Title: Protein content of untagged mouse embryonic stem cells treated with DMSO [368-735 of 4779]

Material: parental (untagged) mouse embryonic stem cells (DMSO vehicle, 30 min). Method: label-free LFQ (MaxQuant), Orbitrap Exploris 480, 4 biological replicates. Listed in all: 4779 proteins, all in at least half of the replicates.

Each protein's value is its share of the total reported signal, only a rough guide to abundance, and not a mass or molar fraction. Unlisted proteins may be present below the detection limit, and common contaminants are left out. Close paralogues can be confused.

Psmc4 (26S proteasome regulatory subunit 6B): 0.052%
Eif1ax (Eukaryotic translation initiation factor 1A, X-chromosomal): 0.052%
Btf3 (Transcription factor BTF3): 0.052%
Syncrip (Heterogeneous nuclear ribonucleoprotein Q): 0.051%
Kpna2 (Importin subunit alpha-1): 0.051%
H1-4 (Histone H1.4): 0.051%
Cs (Citrate synthase, mitochondrial): 0.051%
Ftl1 (Ferritin light chain 1): 0.051%
Fasn (Fatty acid synthase): 0.051%
Psma7 (Proteasome subunit alpha type-7): 0.051%
Rps27l (Small ribosomal subunit protein eS27-like): 0.051%
Psmc1 (26S proteasome regulatory subunit 4): 0.05%
Dhx9 (ATP-dependent RNA helicase A): 0.05%
Gart (Trifunctional purine biosynthetic protein adenosine-3): 0.05%
Rpl38 (Large ribosomal subunit protein eL38): 0.05%
Eif3d (Eukaryotic translation initiation factor 3 subunit D): 0.05%
Snrpa (U1 small nuclear ribonucleoprotein A): 0.05%
Yars1 (Tyrosine--tRNA ligase, cytoplasmic): 0.05%
Vdac3 (Non-selective voltage-gated ion channel VDAC3): 0.049%
Eif3l (Eukaryotic translation initiation factor 3 subunit L): 0.049%
Anp32b (Acidic leucine-rich nuclear phosphoprotein 32 family member B): 0.049%
Bzw1 (eIF5-mimic protein 2): 0.049%
Iars1 (Isoleucine--tRNA ligase, cytoplasmic): 0.049%
Psma6 (Proteasome subunit alpha type-6): 0.049%
Ppp2cb (Serine/threonine-protein phosphatase 2A catalytic subunit beta isoform): 0.049%
Mcm5 (DNA replication licensing factor MCM5): 0.049%
Dbi (Acyl-CoA-binding protein): 0.049%
Msh2 (DNA mismatch repair protein Msh2): 0.049%
U2af1 (Splicing factor U2AF 35 kDa subunit): 0.049%
Ube2n (Ubiquitin-conjugating enzyme E2 N): 0.049%
Abce1 (ATP-binding cassette sub-family E member 1): 0.048%
Psip1 (PC4 and SFRS1-interacting protein): 0.048%
Psmd4 (26S proteasome non-ATPase regulatory subunit 4): 0.048%
Ptms (Parathymosin): 0.048%
Sarnp (SAP domain-containing ribonucleoprotein): 0.048%
Phgdh (D-3-phosphoglycerate dehydrogenase): 0.048%
Top2a (DNA topoisomerase 2-alpha): 0.048%
Vapa (Vesicle-associated membrane protein-associated protein A): 0.047%
Nop58 (Nucleolar protein 58): 0.047%
Cnbp (CCHC-type zinc finger nucleic acid binding protein): 0.047%
Hdac1 (Histone deacetylase 1): 0.047%
Hk2 (Hexokinase-2): 0.047%
Arid1b (AT-rich interactive domain-containing protein 1B): 0.047%
Ubr2 (E3 ubiquitin-protein ligase UBR2): 0.047%
Atp1a1 (Sodium/potassium-transporting ATPase subunit alpha-1): 0.047%
Hnrnpa0 (Heterogeneous nuclear ribonucleoprotein A0): 0.047%
Snrpb/Snrpn (Small nuclear ribonucleoprotein-associated protein B): 0.047%
Glud1 (Glutamate dehydrogenase 1, mitochondrial): 0.046%
Pdia4 (Protein disulfide-isomerase A4): 0.046%
Cd9 (CD9 antigen): 0.046%
Fdps (Farnesyl pyrophosphate synthase): 0.046%
Idh2 (Isocitrate dehydrogenase [NADP], mitochondrial): 0.046%
Mrps16 (Small ribosomal subunit protein bS16m): 0.046%
Actbl2 (Beta-actin-like protein 2): 0.046%
Snrpf (Small nuclear ribonucleoprotein F): 0.046%
Pdia6 (Protein disulfide-isomerase A6): 0.046%
Akap12 (A-kinase anchor protein 12): 0.046%
Ppil1 (Peptidyl-prolyl cis-trans isomerase-like 1): 0.046%
Prpf19 (Pre-mRNA-processing factor 19): 0.046%
Macroh2a1 (Core histone macro-H2A.1): 0.046%
Uqcrc2 (Cytochrome b-c1 complex subunit 2, mitochondrial): 0.046%
Vars1 (Valine--tRNA ligase): 0.045%
Prps1 (Ribose-phosphate pyrophosphokinase 1): 0.045%
Rhoa (Transforming protein RhoA): 0.045%
Eif4a3 (Eukaryotic initiation factor 4A-III): 0.045%
Cap1 (Adenylyl cyclase-associated protein 1): 0.045%
Lrrc59 (Leucine-rich repeat-containing protein 59): 0.045%
Rad23b (UV excision repair protein RAD23 homolog B): 0.045%
Marcks (Myristoylated alanine-rich C-kinase substrate): 0.045%
Psmd11 (26S proteasome non-ATPase regulatory subunit 11): 0.045%
Rpl22l1 (Ribosomal protein eL22-like 1): 0.045%
Kdm6b (Lysine-specific demethylase 6B): 0.045%
Acp1 (Low molecular weight phosphotyrosine protein phosphatase): 0.044%
Mt1 (Metallothionein-1): 0.044%
Ywhah (14-3-3 protein eta): 0.044%
Atp5pb (ATP synthase peripheral stalk subunit b, mitochondrial): 0.044%
Eif3g (Eukaryotic translation initiation factor 3 subunit G): 0.044%
Eif4h (Eukaryotic translation initiation factor 4H): 0.044%
Cstb (Cystatin-B): 0.044%
Sod2 (Superoxide dismutase [Mn], mitochondrial): 0.044%
Eloc (Elongin-C): 0.044%
Fau (Ubiquitin-like FUBI-ribosomal protein eS30 fusion protein): 0.044%
Rtn4 (Reticulon-4): 0.044%
Ppib (Peptidyl-prolyl cis-trans isomerase B): 0.044%
Ganab (Neutral alpha-glucosidase AB): 0.044%
Eif5b (Eukaryotic translation initiation factor 5B): 0.044%
Eif3b (Eukaryotic translation initiation factor 3 subunit B): 0.044%
Atp5me (ATP synthase F(0) complex subunit e, mitochondrial): 0.044%
Csnk2a1 (Casein kinase II subunit alpha): 0.044%
Tagln2 (Transgelin-2): 0.043%
Ppa1 (Inorganic pyrophosphatase): 0.043%
Dync1h1 (Cytoplasmic dynein 1 heavy chain 1): 0.043%
Fubp1 (Far upstream element-binding protein 1): 0.043%
Eprs1 (Bifunctional glutamate/proline--tRNA ligase): 0.042%
Eif3k (Eukaryotic translation initiation factor 3 subunit K): 0.042%
Recql5 (ATP-dependent DNA helicase Q5): 0.042%
Atp1b1 (Sodium/potassium-transporting ATPase subunit beta-1): 0.042%
Ssb (Lupus La protein homolog): 0.042%
Grpel1 (GrpE protein homolog 1, mitochondrial): 0.042%
Vcl (Vinculin): 0.041%
Psma4 (Proteasome subunit alpha type-4): 0.041%
Apmap (Adipocyte plasma membrane-associated protein): 0.041%
Immt (MICOS complex subunit Mic60): 0.041%
Ppid (Peptidyl-prolyl cis-trans isomerase D): 0.041%
Alpl (Alkaline phosphatase, tissue-nonspecific isozyme): 0.041%
Psmd6 (26S proteasome non-ATPase regulatory subunit 6): 0.041%
Flna (Filamin-A): 0.041%
Afg2a (ATPase family gene 2 protein homolog A): 0.041%
Prep (Prolyl endopeptidase): 0.041%
Ctbp2 (C-terminal-binding protein 2): 0.041%
Idh3a (Isocitrate dehydrogenase [NAD] subunit alpha, mitochondrial): 0.041%
Rrm1 (Ribonucleoside-diphosphate reductase large subunit): 0.041%
Cdv3 (Protein CDV3): 0.041%
Rab1a (Ras-related protein Rab-1A): 0.041%
Tars1 (Threonine--tRNA ligase 1, cytoplasmic): 0.041%
Myl6 (Myosin light polypeptide 6): 0.041%
Igf2r (Cation-independent mannose-6-phosphate receptor): 0.041%
Cbx5 (Chromobox protein homolog 5): 0.04%
Supt16h (FACT complex subunit SPT16): 0.04%
Rsl1d1 (Ribosomal L1 domain-containing protein 1): 0.04%
Dnaja1 (DnaJ homolog subfamily A member 1): 0.04%
Eif3f (Eukaryotic translation initiation factor 3 subunit F): 0.04%
Cdc27 (Cell division cycle protein 27 homolog): 0.04%
Xpo1 (Exportin-1): 0.04%
Gspt1 (Eukaryotic peptide chain release factor GTP-binding subunit ERF3A): 0.04%
Psmb6 (Proteasome subunit beta type-6): 0.04%
Tpr (Nucleoprotein TPR): 0.04%
Nap1l1 (Nucleosome assembly protein 1-like 1): 0.04%
Aco2 (Aconitate hydratase, mitochondrial): 0.039%
Cnn3 (Calponin-3): 0.039%
Psma3 (Proteasome subunit alpha type-3): 0.039%
Calu (Calumenin): 0.039%
Gnai2 (Guanine nucleotide-binding protein G(i) subunit alpha-2): 0.039%
Hyou1 (Hypoxia up-regulated protein 1): 0.039%
Kars1 (Lysine--tRNA ligase): 0.039%
Hat1 (Histone acetyltransferase type B catalytic subunit): 0.039%
Uqcrc1 (Cytochrome b-c1 complex subunit 1, mitochondrial): 0.039%
Clic4 (Chloride intracellular channel protein 4): 0.039%
Lbr (Delta(14)-sterol reductase LBR): 0.039%
Tma7 (Translation machinery-associated protein 7): 0.039%
Ddb1 (DNA damage-binding protein 1): 0.039%
Atp5f1e (ATP synthase F(1) complex subunit epsilon, mitochondrial): 0.039%
Ilf3 (Interleukin enhancer-binding factor 3): 0.039%
Dnajc8 (DnaJ homolog subfamily C member 8): 0.038%
Ctnna1 (Catenin alpha-1): 0.038%
Aldh2 (Aldehyde dehydrogenase, mitochondrial): 0.038%
Psmb5 (Proteasome subunit beta type-5): 0.038%
Rbm14 (RNA-binding protein 14): 0.038%
Cdk12 (Cyclin-dependent kinase 12): 0.038%
Nop2 (28S rRNA (cytosine-C(5))-methyltransferase): 0.038%
Plekhh1 (Pleckstrin homology domain-containing family H member 1): 0.038%
Naa50 (N-alpha-acetyltransferase 50): 0.038%
Nolc1 (Nucleolar and coiled-body phosphoprotein 1): 0.038%
Cdca5 (Sororin): 0.038%
Cfdp1 (Craniofacial development protein 1): 0.038%
Gsto1 (Glutathione S-transferase omega-1): 0.038%
Sae1 (SUMO-activating enzyme subunit 1): 0.038%
Pdlim1 (PDZ and LIM domain protein 1): 0.038%
Ddx17 (Probable ATP-dependent RNA helicase DDX17): 0.037%
Elavl1 (ELAV-like protein 1): 0.037%
Nup85 (Nuclear pore complex protein Nup85): 0.037%
Gtpbp4 (GTP-binding protein 4): 0.037%
Snrnp70 (U1 small nuclear ribonucleoprotein 70 kDa): 0.037%
Akr1b1 (Aldo-keto reductase family 1 member B1): 0.037%
Sec61b (Protein transport protein Sec61 subunit beta): 0.037%
Psmd13 (26S proteasome non-ATPase regulatory subunit 13): 0.037%
Mapre2 (Microtubule-associated protein RP/EB family member 2): 0.036%
Fen1 (Flap endonuclease 1): 0.036%
Hsph1 (Heat shock protein 105 kDa): 0.036%
Tfrc (Transferrin receptor protein 1): 0.036%
Bub3 (Mitotic checkpoint protein BUB3): 0.036%
Cyb5r3 (NADH-cytochrome b5 reductase 3): 0.036%
Dhfr (Dihydrofolate reductase): 0.036%
Pdha1 (Pyruvate dehydrogenase E1 component subunit alpha, somatic form, mitochondrial): 0.036%
Lyar (Cell growth-regulating nucleolar protein): 0.036%
Slc25a1 (Tricarboxylate transport protein, mitochondrial): 0.036%
Psmb7 (Proteasome subunit beta type-7): 0.036%
Smarca5 (SWI/SNF-related matrix-associated actin-dependent regulator of chromatin subfamily A member 5): 0.036%
Ube2i (SUMO-conjugating enzyme UBC9): 0.035%
Psmc3 (26S proteasome regulatory subunit 6A): 0.035%
Eif4g1 (Eukaryotic translation initiation factor 4 gamma 1): 0.035%
Gmps (GMP synthase [glutamine-hydrolyzing]): 0.035%
Wdr5 (WD repeat-containing protein 5): 0.035%
Nsfl1c (NSFL1 cofactor p47): 0.035%
Eftud2 (116 kDa U5 small nuclear ribonucleoprotein component): 0.035%
Sdha (Succinate dehydrogenase [ubiquinone] flavoprotein subunit, mitochondrial): 0.035%
Tcof1 (Treacle protein): 0.035%
Psmd1 (26S proteasome non-ATPase regulatory subunit 1): 0.035%
Psmc5 (26S proteasome regulatory subunit 8): 0.035%
L1td1 (LINE-1 type transposase domain-containing protein 1): 0.034%
Cdk1 (Cyclin-dependent kinase 1): 0.034%
Capzb (F-actin-capping protein subunit beta): 0.034%
Raly (RNA-binding protein Raly): 0.034%
Psmd12 (26S proteasome non-ATPase regulatory subunit 12): 0.034%
Etf1 (Eukaryotic peptide chain release factor subunit 1): 0.034%
Tuba4a (Tubulin alpha-4A chain): 0.034%
Sf3a3 (Splicing factor 3A subunit 3): 0.034%
Abcf2 (ATP-binding cassette sub-family F member 2): 0.034%
Flnb (Filamin-B): 0.034%
Lactb2 (Endoribonuclease LACTB2): 0.034%
Akr1a1 (Aldo-keto reductase family 1 member A1): 0.033%
Lars1 (Leucine--tRNA ligase, cytoplasmic): 0.033%
Ptprz1 (Receptor-type tyrosine-protein phosphatase zeta): 0.033%
Usp5 (Ubiquitin carboxyl-terminal hydrolase 5): 0.033%
Sptbn1 (Spectrin beta chain, non-erythrocytic 1): 0.033%
Tomm40 (Mitochondrial import receptor subunit TOM40 homolog): 0.033%
Ddx39b (Spliceosome RNA helicase Ddx39b): 0.033%
Npepps (Puromycin-sensitive aminopeptidase): 0.033%
Atox1 (Copper transport protein ATOX1): 0.033%
Uchl3 (Ubiquitin carboxyl-terminal hydrolase isozyme L3): 0.033%
Luc7l (Putative RNA-binding protein Luc7-like 1): 0.033%
Psmd7 (26S proteasome non-ATPase regulatory subunit 7): 0.033%
Arf5 (ADP-ribosylation factor 5): 0.033%
Mapre1 (Microtubule-associated protein RP/EB family member 1): 0.033%
Smc2 (Structural maintenance of chromosomes protein 2): 0.033%
Dhx15 (ATP-dependent RNA helicase DHX15): 0.033%
Edf1 (Endothelial differentiation-related factor 1): 0.033%
Aprt (Adenine phosphoribosyltransferase): 0.033%
Psmc6 (26S proteasome regulatory subunit 10B): 0.032%
Thrap3 (Thyroid hormone receptor-associated protein 3): 0.032%
Sap18 (Histone deacetylase complex subunit SAP18): 0.032%
Dkc1 (H/ACA ribonucleoprotein complex subunit DKC1): 0.032%
Dppa5a/Dppa5b (Developmental pluripotency-associated protein 5A): 0.032%
Mesd (LRP chaperone MESD): 0.032%
Slc3a2 (Amino acid transporter heavy chain SLC3A2): 0.032%
Cnpy2 (Protein canopy homolog 2): 0.032%
Chd4 (Chromodomain-helicase-DNA-binding protein 4): 0.032%
Trap1 (Heat shock protein 75 kDa, mitochondrial): 0.032%
Sec61a1 (Protein transport protein Sec61 subunit alpha isoform 1): 0.032%
Rtcb (RNA-splicing ligase RtcB homolog): 0.032%
Chtop (Chromatin target of PRMT1 protein): 0.032%
Acat2 (Acetyl-CoA acetyltransferase, cytosolic): 0.032%
Eif3e (Eukaryotic translation initiation factor 3 subunit E): 0.032%
Eif2a (Eukaryotic translation initiation factor 2A): 0.032%
Bax (Apoptosis regulator BAX): 0.031%
Acadm (Medium-chain specific acyl-CoA dehydrogenase, mitochondrial): 0.031%
Bzw2 (eIF5-mimic protein 1): 0.031%
Mtch2 (Mitochondrial carrier homolog 2): 0.031%
Arglu1 (Arginine and glutamate-rich protein 1): 0.031%
Eif4e (Eukaryotic translation initiation factor 4E): 0.031%
Nsun2 (RNA cytosine C(5)-methyltransferase NSUN2): 0.031%
Eif6 (Eukaryotic translation initiation factor 6): 0.031%
Ewsr1 (RNA-binding protein EWS): 0.031%
Hprt1 (Hypoxanthine-guanine phosphoribosyltransferase): 0.031%
Pfkp (ATP-dependent 6-phosphofructokinase, platelet type): 0.031%
Bsg (Basigin): 0.031%
Nifk (MKI67 FHA domain-interacting nucleolar phosphoprotein): 0.031%
Ube2v2 (Ubiquitin-conjugating enzyme E2 variant 2): 0.031%
Tnpo1 (Transportin-1): 0.03%
Wdr1 (WD repeat-containing protein 1): 0.03%
Carm1 (Histone-arginine methyltransferase CARM1): 0.03%
Pfas (Phosphoribosylformylglycinamidine synthase): 0.03%
Lig1 (DNA ligase 1): 0.03%
Jpt2 (Jupiter microtubule associated homolog 2): 0.03%
Elob (Elongin-B): 0.03%
Hadh (Hydroxyacyl-coenzyme A dehydrogenase, mitochondrial): 0.03%
Pes1 (Pescadillo homolog): 0.03%
Bcap31 (B-cell receptor-associated protein 31): 0.03%
Nucks1 (Nuclear ubiquitous casein and cyclin-dependent kinase substrate 1): 0.03%
Ifitm3 (Interferon-induced transmembrane protein 3): 0.03%
Rpn2 (Dolichyl-diphosphooligosaccharide--protein glycosyltransferase subunit 2): 0.03%
Odf2l (Protein BCAP): 0.03%
Dnajc7 (DnaJ homolog subfamily C member 7): 0.03%
Dpp3 (Dipeptidyl peptidase 3): 0.03%
Myh9 (Myosin-9): 0.03%
Psmb2 (Proteasome subunit beta type-2): 0.03%
Prpf8 (Pre-mRNA-processing-splicing factor 8): 0.03%
Hmgn1 (Non-histone chromosomal protein HMG-14): 0.03%
Ddost (Dolichyl-diphosphooligosaccharide--protein glycosyltransferase 48 kDa subunit): 0.03%
Hcfc1 (Host cell factor 1): 0.03%
Cndp2 (Cytosolic non-specific dipeptidase): 0.03%
Septin11 (Septin-11): 0.03%
Cand1 (Cullin-associated NEDD8-dissociated protein 1): 0.03%
Ruvbl2 (RuvB-like 2): 0.03%
Sars1 (Serine--tRNA ligase, cytoplasmic): 0.03%
Rnh1 (Ribonuclease inhibitor): 0.03%
Actl6a (Actin-like protein 6A): 0.03%
Nmt1 (Glycylpeptide N-tetradecanoyltransferase 1): 0.03%
Atic (Bifunctional purine biosynthesis protein ATIC): 0.03%
Hmgcs1 (Hydroxymethylglutaryl-CoA synthase, cytoplasmic): 0.029%
Farsa (Phenylalanine--tRNA ligase alpha subunit): 0.029%
Rabep1 (Rab GTPase-binding effector protein 1): 0.029%
Dtymk (Thymidylate kinase): 0.029%
Gsr (Glutathione reductase, mitochondrial): 0.029%
U2surp (U2 snRNP-associated SURP motif-containing protein): 0.029%
Srrm1 (Serine/arginine repetitive matrix protein 1): 0.029%
Septin7 (Septin-7): 0.029%
Tomm34 (Mitochondrial import receptor subunit TOM34): 0.029%
Chchd2 (Coiled-coil-helix-coiled-coil-helix domain-containing protein 2): 0.029%
Atp6v1a (V-type proton ATPase catalytic subunit A): 0.029%
Nutf2 (Nuclear transport factor 2): 0.029%
Sf3b3 (Splicing factor 3B subunit 3): 0.029%
Upf1 (Regulator of nonsense transcripts 1): 0.029%
Npm3 (Nucleoplasmin-3): 0.029%
Csrp2 (Cysteine and glycine-rich protein 2): 0.029%
Pdhb (Pyruvate dehydrogenase E1 component subunit beta, mitochondrial): 0.029%
Sptan1 (Spectrin alpha chain, non-erythrocytic 1): 0.029%
Cad (Multifunctional protein CAD): 0.029%
Lasp1 (LIM and SH3 domain protein 1): 0.029%
Cdc42 (Cell division control protein 42 homolog): 0.029%
Mars1 (Methionine--tRNA ligase, cytoplasmic): 0.029%
Sbds (Ribosome maturation protein SBDS): 0.029%
Rtn3 (Reticulon-3): 0.029%
Psmb3 (Proteasome subunit beta type-3): 0.029%
Rcn1 (Reticulocalbin-1): 0.028%
Rab7a (Ras-related protein Rab-7a): 0.028%
Tigar (Fructose-2,6-bisphosphatase TIGAR): 0.028%
Serf2 (Small EDRK-rich factor 2): 0.028%
Pck2 (Phosphoenolpyruvate carboxykinase [GTP], mitochondrial): 0.028%
Ttn (Titin): 0.028%
Rpl7l1 (Large ribosomal subunit protein uL30-like 1): 0.028%
Strap (Serine-threonine kinase receptor-associated protein): 0.028%
Snx3 (Sorting nexin-3): 0.028%
Snd1 (Staphylococcal nuclease domain-containing protein 1): 0.028%
Psmd14 (26S proteasome non-ATPase regulatory subunit 14): 0.028%
Rars1 (Arginine--tRNA ligase, cytoplasmic): 0.028%
Ola1 (Obg-like ATPase 1): 0.028%
Zc3h6 (Zinc finger CCCH domain-containing protein 6): 0.028%
Sf3b1 (Splicing factor 3B subunit 1): 0.028%
Septin2 (Septin-2): 0.028%
Srsf5 (Serine/arginine-rich splicing factor 5): 0.028%
Etfa (Electron transfer flavoprotein subunit alpha, mitochondrial): 0.028%
Psmd3 (26S proteasome non-ATPase regulatory subunit 3): 0.028%
Ruvbl1 (RuvB-like 1): 0.028%
Prkcsh (Glucosidase 2 subunit beta): 0.028%
Cdc37 (Hsp90 co-chaperone Cdc37): 0.028%
Coro1c (Coronin-1C): 0.027%
Rbm25 (RNA-binding protein 25): 0.027%
Rbm3 (RNA-binding protein 3): 0.027%
Vasp (Vasodilator-stimulated phosphoprotein): 0.027%
Psph (Phosphoserine phosphatase): 0.027%
Hells (Lymphocyte-specific helicase): 0.027%
Cox5a (Cytochrome c oxidase subunit 5A, mitochondrial): 0.027%
Sf3a2 (Splicing factor 3A subunit 2): 0.027%
Get3 (ATPase GET3): 0.027%
Otub1 (Ubiquitin thioesterase OTUB1): 0.027%
Tecr (Very-long-chain enoyl-CoA reductase): 0.027%
Bag3 (BAG family molecular chaperone regulator 3): 0.027%
Slc25a4 (ADP/ATP translocase 1): 0.027%
Trir (Telomerase RNA component interacting RNase): 0.027%
Smarcc1 (SWI/SNF complex subunit SMARCC1): 0.027%
Vps35 (Vacuolar protein sorting-associated protein 35): 0.027%
Tcea1 (Transcription elongation factor A protein 1): 0.027%
Ap2m1 (AP-2 complex subunit mu): 0.027%
Qdpr (Dihydropteridine reductase): 0.027%
Ak4 (Adenylate kinase 4, mitochondrial): 0.027%
Rcc1 (Regulator of chromosome condensation): 0.027%
Eif2b2 (Translation initiation factor eIF2B subunit beta): 0.027%
Rbx1 (E3 ubiquitin-protein ligase RBX1): 0.027%
Pabpn1 (Polyadenylate-binding protein 2): 0.027%
Mapk1 (Mitogen-activated protein kinase 1): 0.027%
Glrx3 (Glutaredoxin-3): 0.027%
Dus2 (tRNA-dihydrouridine(20) synthase [NAD(P)+]-like): 0.027%
Wdr77 (Methylosome protein WDR77): 0.027%
Cars1 (Cysteine--tRNA ligase, cytoplasmic): 0.027%
Sf3a1 (Splicing factor 3A subunit 1): 0.027%
Chordc1 (Cysteine and histidine-rich domain-containing protein 1): 0.026%
Amt (Aminomethyltransferase, mitochondrial): 0.026%
Msn (Moesin): 0.026%
Iqgap1 (Ras GTPase-activating-like protein IQGAP1): 0.026%
Bicra (BRD4-interacting chromatin-remodeling complex-associated protein): 0.026%
Srsf10 (Serine/arginine-rich splicing factor 10): 0.026%
Arf4 (ADP-ribosylation factor 4): 0.026%
Farsb (Phenylalanine--tRNA ligase beta subunit): 0.026%
Gpam (Glycerol-3-phosphate acyltransferase 1, mitochondrial): 0.026%
Pfdn2 (Prefoldin subunit 2): 0.026%
Top1 (DNA topoisomerase 1): 0.026%
Cycs (Cytochrome c, somatic): 0.026%